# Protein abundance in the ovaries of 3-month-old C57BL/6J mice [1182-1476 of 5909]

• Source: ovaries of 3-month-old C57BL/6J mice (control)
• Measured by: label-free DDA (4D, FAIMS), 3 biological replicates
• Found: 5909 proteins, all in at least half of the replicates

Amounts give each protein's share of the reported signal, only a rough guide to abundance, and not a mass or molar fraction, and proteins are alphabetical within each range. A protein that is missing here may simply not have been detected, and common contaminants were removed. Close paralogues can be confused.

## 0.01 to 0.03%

| Gene | Name |
| --- | --- |
| A1bg | Alpha-1B-glycoprotein |
| Abcd3 | ATP-binding cassette sub-family D member 3 |
| Abhd14b | Putative protein-lysine deacylase ABHD14B |
| Acad9 | Complex I assembly factor ACAD9, mitochondrial |
| Acat2 | Acetyl-CoA acetyltransferase, cytosolic |
| Acot7 | Cytosolic acyl coenzyme A thioester hydrolase |
| Acot9 | Acyl-coenzyme A thioesterase 9, mitochondrial |
| Acsl1 | Long-chain-fatty-acid--CoA ligase 1 |
| Acss1 | Acetyl-coenzyme A synthetase 2-like, mitochondrial |
| Actr1b | Beta-centractin |
| Adpgk | ADP-dependent glucokinase |
| Adprh | ADP-ribosylhydrolase ARH1 |
| Aebp1 | Adipocyte enhancer-binding protein 1 |
| Afg3l2 | Mitochondrial inner membrane m-AAA protease component AFG3L2 |
| Aif1l | Allograft inflammatory factor 1-like |
| Aifm2 | Ferroptosis suppressor protein 1 |
| Aimp1 | Aminoacyl tRNA synthase complex-interacting multifunctional protein 1 |
| Aldh1l1 | Cytosolic 10-formyltetrahydrofolate dehydrogenase |
| Aldh5a1 | Succinate-semialdehyde dehydrogenase, mitochondrial |
| Aldh7a1 | Alpha-aminoadipic semialdehyde dehydrogenase |
| Ampd3 | AMP deaminase 3 |
| Ap1b1 | AP-1 complex subunit beta-1 |
| Ap1g1 | AP-1 complex subunit gamma-1 |
| Ap3b1 | AP-3 complex subunit beta-1 |
| Apeh | Acylamino-acid-releasing enzyme |
| Apmap | Adipocyte plasma membrane-associated protein |
| Arid2 | AT-rich interactive domain-containing protein 2 |
| Arl3 | ADP-ribosylation factor-like protein 3 |
| As3mt | Arsenite methyltransferase |
| Atp1b3 | Sodium/potassium-transporting ATPase subunit beta-3 |
| Atxn10 | Ataxin-10 |
| Bag6 | Large proline-rich protein BAG6 |
| Bcat1 | Branched-chain-amino-acid aminotransferase, cytosolic |
| Birc6 | Dual E2 ubiquitin-conjugating enzyme/E3 ubiquitin-protein ligase BIRC6 |
| Blmh | Bleomycin hydrolase |
| Bphl | Serine hydrolase BPHL |
| Bpnt1 | 3'(2'),5'-bisphosphate nucleotidase 1 |
| Bsg | Basigin |
| Calb1 | Calbindin |
| Camk2d | Calcium/calmodulin-dependent protein kinase type II subunit delta |
| Capns1 | Calpain small subunit 1 |
| Casp6 | Caspase-6 |
| Cavin2 | Caveolae-associated protein 2 |
| Ccar1 | Cell division cycle and apoptosis regulator protein 1 |
| Cdc23 | Cell division cycle protein 23 homolog |
| Cdc37 | Hsp90 co-chaperone Cdc37 |
| Cfb | Complement factor B |
| Clasp2 | CLIP-associating protein 2 |
| Clint1 | Clathrin interactor 1 |
| Col15a1 | Collagen alpha-1(XV) chain |
| Colgalt1 | Procollagen galactosyltransferase 1 |
| Cops2 | COP9 signalosome complex subunit 2 |
| Cops5 | COP9 signalosome complex subunit 5 |
| Coro1a | Coronin-1A |
| Cox5b | Cytochrome c oxidase subunit 5B, mitochondrial |
| Cox7a2 | Cytochrome c oxidase subunit 7A2, mitochondrial |
| Cpq | Carboxypeptidase Q |
| Crk | Adapter molecule crk |
| Ctbp1 | C-terminal-binding protein 1 |
| Ddah2 | Putative hydrolase DDAH2 |
| Dek | Protein DEK |
| Dhcr7 | 7-dehydrocholesterol reductase |
| Dhrs1 | Dehydrogenase/reductase SDR family member 1 |
| Dhrs7 | Dehydrogenase/reductase SDR family member 7 |
| Dhx30 | ATP-dependent RNA helicase DHX30 |
| Dhx36 | ATP-dependent DNA/RNA helicase DHX36 |
| Dlg1 | Disks large homolog 1 |
| Dmd | Dystrophin |
| Dnajb11 | DnaJ homolog subfamily B member 11 |
| Dnajc10 | DnaJ homolog subfamily C member 10 |
| Dnajc8 | DnaJ homolog subfamily C member 8 |
| Dnmt1 | DNA (cytosine-5)-methyltransferase 1 |
| Dock7 | Dedicator of cytokinesis protein 7 |
| Dtymk | Thymidylate kinase |
| Dync1li1 | Cytoplasmic dynein 1 light intermediate chain 1 |
| Edc4 | Enhancer of mRNA-decapping protein 4 |
| Ehd1 | EH domain-containing protein 1 |
| Eif3g | Eukaryotic translation initiation factor 3 subunit G |
| Eif4e | Eukaryotic translation initiation factor 4E |
| Eif5b | Eukaryotic translation initiation factor 5B |
| Elob | Elongin-B |
| Eml4 | Echinoderm microtubule-associated protein-like 4 |
| Ergic1 | Endoplasmic reticulum-Golgi intermediate compartment protein 1 |
| Erlin2 | Erlin-2 |
| Ermp1 | Endoplasmic reticulum metallopeptidase 1 |
| Esyt2 | Extended synaptotagmin-2 |
| Fabp3 | Fatty acid-binding protein, heart |
| Fam136a | Protein FAM136A |
| Fam162a | Protein FAM162A |
| Farsa | Phenylalanine--tRNA ligase alpha subunit |
| Fhip2a | FHF complex subunit HOOK interacting protein 2A |
| Fxr1 | RNA-binding protein FXR1 |
| Gaa | Lysosomal alpha-glucosidase |
| Gdi1 | Rab GDP dissociation inhibitor alpha |
| Get3 | ATPase GET3 |
| Gls | Glutaminase kidney isoform, mitochondrial |
| Glt8d1 | Glycosyltransferase 8 domain-containing protein 1 |
| Gmfb | Glia maturation factor beta |
| Gna11 | Guanine nucleotide-binding protein subunit alpha-11 |
| Gnpda1 | Glucosamine-6-phosphate deaminase 1 |
| Gpd2 | Glycerol-3-phosphate dehydrogenase, mitochondrial |
| Gpx3 | Glutathione peroxidase 3 |
| Gpx4 | Phospholipid hydroperoxide glutathione peroxidase GPX4 |
| Grb14 | Growth factor receptor-bound protein 14 |
| Gstk1 | Glutathione S-transferase kappa 1 |
| Gstm5 | Glutathione S-transferase Mu 5 |
| Gstt1 | Glutathione S-transferase theta-1 |
| Gtf2b | Transcription initiation factor IIB |
| Gusb | Beta-glucuronidase |
| H2-D1 | H-2 class I histocompatibility antigen, D-B alpha chain |
| H6pd | GDH/6PGL endoplasmic bifunctional protein |
| Hars2 | Histidine--tRNA ligase, mitochondrial |
| Hexa | Beta-hexosaminidase subunit alpha |
| Hexb | Beta-hexosaminidase subunit beta |
| Hibadh | 3-hydroxyisobutyrate dehydrogenase, mitochondrial |
| Hmox2 | Heme oxygenase 2 |
| Hnrnph2 | Heterogeneous nuclear ribonucleoprotein H2 |
| Hrg | Histidine-rich glycoprotein |
| Hspa12b | Heat shock 70 kDa protein 12B |
| Hspa4l | Heat shock 70 kDa protein 4L |
| Ift22 | Intraflagellar transport protein 22 homolog |
| Igf2r | Cation-independent mannose-6-phosphate receptor |
| Inha | Inhibin alpha chain |
| Ints1 | Integrator complex subunit 1 |
| Itga3 | Integrin alpha-3 |
| Itga5 | Integrin alpha-5 |
| Itgal | Integrin alpha-L |
| Klc2 | Kinesin light chain 2 |
| Lama2 | Laminin subunit alpha-2 |
| Lamp1 | Lysosome-associated membrane glycoprotein 1 |
| Lamp2 | Lysosome-associated membrane glycoprotein 2 |
| Lims1 | LIM and senescent cell antigen-like-containing domain protein 1 |
| Lman2l | VIP36-like protein |
| Lmcd1 | LIM and cysteine-rich domains protein 1 |
| Lnpep | Leucyl-cystinyl aminopeptidase |
| Lnpk | Endoplasmic reticulum junction formation protein lunapark |
| Lrrc40 | Leucine-rich repeat-containing protein 40 |
| Ltbp1 | Latent-transforming growth factor beta-binding protein 1 |
| M6pr | Cation-dependent mannose-6-phosphate receptor |
| Magoh | Protein mago nashi homolog |
| Mapk1 | Mitogen-activated protein kinase 1 |
| Mapre1 | Microtubule-associated protein RP/EB family member 1 |
| Mbnl2 | Muscleblind-like protein 2 |
| Mcam | Cell surface glycoprotein MUC18 |
| Mccc2 | Methylcrotonoyl-CoA carboxylase beta chain, mitochondrial |
| Mcm5 | DNA replication licensing factor MCM5 |
| Mesd | LRP chaperone MESD |
| Metap2 | Methionine aminopeptidase 2 |
| Mov10 | Putative helicase MOV-10 |
| Mri1 | Methylthioribose-1-phosphate isomerase |
| Msi2 | RNA-binding protein Musashi homolog 2 |
| Mtpn | Myotrophin |
| Mtrex | Exosome RNA helicase MTR4 |
| Nans | N-acetylneuraminate-9-phosphate synthase |
| Nap1l4 | Nucleosome assembly protein 1-like 4 |
| Napa | Alpha-soluble NSF attachment protein |
| Ncstn | Nicastrin |
| Ndufa10 | NADH dehydrogenase [ubiquinone] 1 alpha subcomplex subunit 10, mitochondrial |
| Ndufa8 | NADH dehydrogenase [ubiquinone] 1 alpha subcomplex subunit 8 |
| Ndufa9 | NADH dehydrogenase [ubiquinone] 1 alpha subcomplex subunit 9, mitochondrial |
| Ndufb5 | NADH dehydrogenase [ubiquinone] 1 beta subcomplex subunit 5, mitochondrial |
| Ngdn | Neuroguidin |
| Nipsnap3b | Protein NipSnap homolog 3B |
| Nlrp14 | NACHT, LRR and PYD domains-containing protein 14 |
| Npepl1 | Probable aminopeptidase NPEPL1 |
| Nup107 | Nuclear pore complex protein Nup107 |
| Nutf2 | Nuclear transport factor 2 |
| Oplah | 5-oxoprolinase |
| P3h1 | Prolyl 3-hydroxylase 1 |
| Pabpn1 | Polyadenylate-binding protein 2 |
| Pccb | Propionyl-CoA carboxylase beta chain, mitochondrial |
| Pcmt1 | Protein-L-isoaspartate(D-aspartate) O-methyltransferase |
| Pdcd6 | Programmed cell death protein 6 |
| Pdlim1 | PDZ and LIM domain protein 1 |
| Pdp1 | [Pyruvate dehydrogenase [acetyl-transferring]]-phosphatase 1, mitochondrial |
| Pdxdc1 | Pyridoxal-dependent decarboxylase domain-containing protein 1 |
| Pfkp | ATP-dependent 6-phosphofructokinase, platelet type |
| Pgm5 | Phosphoglucomutase-like protein 5 |
| Pgrmc2 | Membrane-associated progesterone receptor component 2 |
| Pitpna | Phosphatidylinositol transfer protein alpha isoform |
| Plod2 | Procollagen-lysine,2-oxoglutarate 5-dioxygenase 2 |
| Plxnb2 | Plexin-B2 |
| Pmpca | Mitochondrial-processing peptidase subunit alpha |
| Poldip2 | Polymerase delta-interacting protein 2 |
| Polr2b | DNA-directed RNA polymerase II subunit RPB2 |
| Ppp1r21 | Protein phosphatase 1 regulatory subunit 21 |
| Ppp1r7 | Protein phosphatase 1 regulatory subunit 7 |
| Ppp3ca | Protein phosphatase 3 catalytic subunit alpha |
| Ppt1 | Palmitoyl-protein thioesterase 1 |
| Prkcd | Protein kinase C delta type |
| Prpf39 | Pre-mRNA-processing factor 39 |
| Prpf40a | Pre-mRNA-processing factor 40 homolog A |
| Prps1 | Ribose-phosphate pyrophosphokinase 1 |
| Prxl2a | Peroxiredoxin-like 2A |
| Psip1 | PC4 and SFRS1-interacting protein |
| Psmb1 | Proteasome subunit beta type-1 |
| Psmb3 | Proteasome subunit beta type-3 |
| Psmd14 | 26S proteasome non-ATPase regulatory subunit 14 |
| Psmd5 | 26S proteasome non-ATPase regulatory subunit 5 |
| Psmf1 | Proteasome inhibitor PI31 subunit |
| Pspc1 | Paraspeckle component 1 |
| Ptbp3 | Polypyrimidine tract-binding protein 3 |
| Ptgis | Prostacyclin synthase |
| Ptgr1 | Prostaglandin reductase 1 |
| Ptpa | Serine/threonine-protein phosphatase 2A activator |
| Ptpn11 | Tyrosine-protein phosphatase non-receptor type 11 |
| Pum1 | Pumilio homolog 1 |
| Q91V76 | Ester hydrolase C11orf54 homolog |
| Qdpr | Dihydropteridine reductase |
| Rab18 | Ras-related protein Rab-18 |
| Rabggta | Geranylgeranyl transferase type-2 subunit alpha |
| Ralb | Ras-related protein Ral-B |
| Ranbp3 | Ran-binding protein 3 |
| Rangap1 | Ran GTPase-activating protein 1 |
| Rdh14 | Retinol dehydrogenase 14 |
| Rela | Transcription factor p65 |
| Rigi | Antiviral innate immune response receptor RIG-I |
| Rpl13a | Large ribosomal subunit protein uL13 |
| Rpl18 | Large ribosomal subunit protein eL18 |
| Rpl19 | Large ribosomal subunit protein eL19 |
| Rpl35 | Large ribosomal subunit protein uL29 |
| Rps26 | Small ribosomal subunit protein eS26 |
| Rps28 | Small ribosomal subunit protein eS28 |
| S100a4 | Protein S100-A4 |
| Safb | Scaffold attachment factor B1 |
| Sart1 | U4/U6.U5 tri-snRNP-associated protein 1 |
| Sbds | Ribosome maturation protein SBDS |
| Scarb2 | Lysosome membrane protein 2 |
| Sec13 | Protein SEC13 homolog |
| Sec23ip | SEC23-interacting protein |
| Sec61b | Protein transport protein Sec61 subunit beta |
| Sephs1 | Selenide, water dikinase 1 |
| Serpina3m | Serine protease inhibitor A3M |
| Sf3a2 | Splicing factor 3A subunit 2 |
| Sfxn1 | Sideroflexin-1 |
| Sgpl1 | Sphingosine-1-phosphate lyase 1 |
| Sgta | Small glutamine-rich tetratricopeptide repeat-containing protein alpha |
| Sh3bgrl3 | SH3 domain-binding glutamic acid-rich-like protein 3 |
| Skp1 | S-phase kinase-associated protein 1 |
| Smarca1 | SWI/SNF-related matrix-associated actin-dependent regulator of chromatin subfamily A member 1 |
| Smarca2 | SWI/SNF-related matrix-associated actin-dependent regulator of chromatin subfamily A member 2 |
| Smarca4 | SWI/SNF-related matrix-associated actin-dependent regulator of chromatin subfamily A member 4 |
| Smchd1 | Structural maintenance of chromosomes flexible hinge domain-containing protein 1 |
| Snrnp40 | U5 small nuclear ribonucleoprotein 40 kDa protein |
| Snrnp70 | U1 small nuclear ribonucleoprotein 70 kDa |
| Snx2 | Sorting nexin-2 |
| Snx5 | Sorting nexin-5 |
| Snx6 | Sorting nexin-6 |
| Src | Proto-oncogene tyrosine-protein kinase Src |
| Srp54 | Signal recognition particle subunit SRP54 |
| Srrm2 | Serine/arginine repetitive matrix protein 2 |
| Srsf5 | Serine/arginine-rich splicing factor 5 |
| Ssr4 | Translocon-associated protein subunit delta |
| Stat1 | Signal transducer and activator of transcription 1 |
| Stat5a | Signal transducer and activator of transcription 5A |
| Sumo3 | Small ubiquitin-related modifier 3 |
| Supt6h | Transcription elongation factor SPT6 |
| Surf4 | Surfeit locus protein 4 |
| Tcea1 | Transcription elongation factor A protein 1 |
| Tenm4 | Teneurin-4 |
| Tln2 | Talin-2 |
| Tmx3 | Protein disulfide-isomerase TMX3 |
| Tns3 | Tensin-3 |
| Tomm40 | Mitochondrial import receptor subunit TOM40 homolog |
| Trim32 | E3 ubiquitin-protein ligase TRIM32 |
| Trnt1 | CCA tRNA nucleotidyltransferase 1, mitochondrial |
| Tsn | Translin |
| Ttll12 | Tubulin--tyrosine ligase-like protein 12 |
| Tubb6 | Tubulin beta-6 chain |
| U2af1 | Splicing factor U2AF 35 kDa subunit |
| Uba6 | Ubiquitin-like modifier-activating enzyme 6 |
| Ubac2 | Ubiquitin-associated domain-containing protein 2 |
| Ube2d3 | Ubiquitin-conjugating enzyme E2 D3 |
| Ube2k | Ubiquitin-conjugating enzyme E2 K |
| Ube2m | NEDD8-conjugating enzyme Ubc12 |
| Ubfd1 | Ubiquitin domain-containing protein UBFD1 |
| Uchl3 | Ubiquitin carboxyl-terminal hydrolase isozyme L3 |
| Ugdh | UDP-glucose 6-dehydrogenase |
| Uqcr10 | Cytochrome b-c1 complex subunit 9 |
| Uqcrh | Cytochrome b-c1 complex subunit 6, mitochondrial |
| Utp20 | Small subunit processome component 20 homolog |
| Vapb | Vesicle-associated membrane protein-associated protein B |
| Vcan | Versican core protein |
| Vps13c | Intermembrane lipid transfer protein VPS13C |
| Vps29 | Vacuolar protein sorting-associated protein 29 |
| Vps4b | Vacuolar protein sorting-associated protein 4B |
| Washc4 | WASH complex subunit 4 |
| Wfs1 | Wolframin |
| Wnk1 | Serine/threonine-protein kinase WNK1 |
| Xdh | Xanthine dehydrogenase/oxidase |
| Xpnpep1 | Xaa-Pro aminopeptidase 1 |
| Yars1 | Tyrosine--tRNA ligase, cytoplasmic |
| Znf638 | Zinc finger protein 638 |
| Zpr1 | Zinc finger protein ZPR1 |
| Zyx | Zyxin |